# PA14_09810 (B3/B4 tRNA-binding domain-containing protein) in Pseudomonas aeruginosa [A0A0H2ZG65]

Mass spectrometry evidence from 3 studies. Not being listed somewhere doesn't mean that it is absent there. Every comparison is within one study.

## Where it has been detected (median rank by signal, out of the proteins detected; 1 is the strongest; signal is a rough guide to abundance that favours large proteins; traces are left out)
• cultured cells — rank 2400 of 3600 (2 studies, 1800 to 2900)

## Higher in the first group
• nutrient-replete growth vs 48 h nitrogen starvation [Pseudomonas aeruginosa UCBPP-PA14 cells in MOPS minimal medium]: 1.5× (n=4)
• 10 h vs 1 h of growth [Pseudomonas aeruginosa PA14 liquid cultures]: 1.6× (n=4)